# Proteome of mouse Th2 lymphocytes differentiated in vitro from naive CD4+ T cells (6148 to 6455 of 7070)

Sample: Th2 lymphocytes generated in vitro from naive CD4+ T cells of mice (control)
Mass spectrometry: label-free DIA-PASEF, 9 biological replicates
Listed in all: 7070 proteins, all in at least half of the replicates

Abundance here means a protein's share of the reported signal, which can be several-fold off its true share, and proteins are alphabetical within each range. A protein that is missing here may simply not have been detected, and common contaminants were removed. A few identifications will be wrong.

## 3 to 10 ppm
1500009L16Rik
1600014C10Rik
2210016L21Rik
4933427D14Rik
9930111J21Rik1
Accs
Acd
Acot13
Acp5
Acvrl1
Adam9
Adat2
Adat3
Afg2b
Alkbh3
Ankib1
Ankrd54
Ano10
Antxr2
Ap1s2
Ap4b1
Ap4m1
Ap4s1
Apba3
Aph1a
Appbp2
Arhgap21
Arhgef11
Arl5b
Arrdc1
Asxl1
Atp6ap1
Atp6v1f
Bend3
Birc2
Bnip2
Bsdc1
Bub1
Calhm2
Camk1d
Camlg
Casd1
Cass4
Ccdc127
Ccdc92
Ccnd2
Ccne1
Cd1d1
Cd27
Cdc42bpg
Cdt1
Cep120
Cep20
Cep68
Chmp5
Chpf
Ciao2b
Col12a1
Cry1
Cuedc2
Ddhd1
Ddit3
Det1
Dhdds
Dhrsx
Dip2c
Dnaaf2
Dohh
Dolpp1
Dpm3
Dpy30
Dsp
Dus4l
Dusp12
Edrf1
Elac1
Entpd4
Eomes
Ercc6
Fam120b
Fam227b
Fbxo11
Fbxo7
Fchsd1
Ferry3
Foxm1
Fpgs
Frrs1
Ggcx
Ghdc
Gm49359
Gna15
Gnb1l
Gpnmb
Gramd1a
Grn
Gzf1
Gzmd
Haghl
Hgh1
Hif1a
Hivep2
Hivep3
Hs2st1
Hsd11b1
Icmt
Ifih1
Ifit1
Igfbp4
Il10
Ilrun
Inip
Ip6k1
Iqce
Irak2
Irf5
Irf9
Itpkc
Jmjd6
Kbtbd4
Kcnn4
Kdm1b
Klf16
Klhl42
Klhl6
Lad1
Lamtor5
Lhpp
Lpgat1
Lrrc20
Lrrk1
Lyrm7
Malsu1
Map4k5
Mapk11
Med28
Mfn1
Mier3
Mmgt1
Mocs1
Mpnd
Mppe1
Ms4a4b
Mterf3
Mtfr1
Mtfr2
Mthfr
Mtmr4
Mto1
Mybl2
Mybpc1
Mynn
Myo16
Myo19
Mysm1
Naaa
Nadsyn1
Naf1
Nenf
Nkapd1
Nopchap1
Nprl3
Nrbf2
Nscme3l
Ocrl
Ofd1
Ogfod1
Osbpl10
Oxr1
P3h1
Panx1
Pbx2
Pcgf5
Pdcd1
Pecr
Pglyrp2
Phactr2
Phf19
Phf21a
Piga
Pigu
Pja1
Pkp2
Plscr1
Pnrc1
Polr1h
Polrmt
Ppp1r35
Pradc1
Prmt6
Proser1
Q5XFZ0 (UPF0711 protein C18orf21 homolog)
Q91WD4 (UPF0415 protein C7orf25 homolog)
Q922M7 (Ashwin)
R3hcc1l
R3hdm2
Ralbp1
Rangrf
Rbis
Rbms2
Rce1
Rgp1
Rimbp3
Riok2
Rmdn1
Rpp14
Rufy3
Ryr2
S100pbp
Sapcd2
Scai
Scap
Secisbp2l
Selenok
Serpinb9b
Sfxn2
Sgf29
Sidt2
Sirt4
Ska1
Slc35a1
Slc35f6
Slc66a3
Slc6a9
Smcr8
Smim4
Smpd1
Snx19
Snx4
Soat2
Sorbs1
Sorbs3
Spg11
Spns1
Ssh3
Ssr3
St3gal2
St7
Stau2
Supt3
Taf8
Tapbpl
Tbcc
Tent5a
Tespa1
Tfb1m
Tipin
Tmc6
Tmed1
Tmed8
Tmem101
Tmem59
Tnrc6c
Tollip
Trappc6a
Trav12n-2
Trdmt1
Trim26
Trim30a
Trim35
Trim41
Trim46
Trit1
Trmt44
Trnau1ap
Troap
Trp53bp2
Tsen2
Tsen54
Tspyl1
Tstd2
Ttc19
Ttc33
Tti2
Txnrd3
Tysnd1
Ube2e3
Ube2j2
Ucp2
Uhrf1bp1
Uqcc1
Usp28
Usp30
Vgll4
Wars2
Washc3
Whr1
Xrcc4
Yipf3
Yipf6
Zbtb9
Zc3h3
Zcchc10
Zcchc9
Zfp263
Zfp407
Zfp64
Zfp84
Zfp930
Zfp958
Zfyve19
Zfyve27
Zmat5
Znf335
Znf513
Znf608
Znf628
Znf653